== Gallus gallus DYL1, Dynein light chain [Q5F412] ==

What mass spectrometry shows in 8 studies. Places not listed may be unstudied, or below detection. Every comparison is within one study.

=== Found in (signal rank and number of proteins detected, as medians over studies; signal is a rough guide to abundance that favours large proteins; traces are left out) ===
  midbrain  no. 320 of 5800 (1 study)
  embryonic fibroblasts  no. 440 of 2300 (1 study)
  liver  no. 720 of 5300 (1 study)
  brain  no. 2000 of 6300 (1 study)
  DT40 cells  no. 1700 of 4100 (1 study)
  bursa of Fabricius (Gallus gallus with Reticuloendotheliosis virus)  no. 3900 of 5600 (1 study)

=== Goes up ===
  day 15 vs day 1 of chondrogenic culture [chondrogenic micromass cultures from chicken embryonic limb bud chondroprogenitor cells]: 1.6x (n=3)
  day 6 vs day 1 of chondrogenic culture [chondrogenic micromass cultures from chicken embryonic limb bud chondroprogenitor cells]: 1.9x (n=3)

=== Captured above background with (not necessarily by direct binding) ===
  anti-GFP pull-down of PCM1-GFP vs IgG control pull-down, in CEP152 knockout cells [pull-downs of centriolar satellites from sucrose gradient fractions of chicken CEP152 knockout DT40 cells expressing PCM1-GFP]: quantified only in anti-GFP PCM1 (n=3)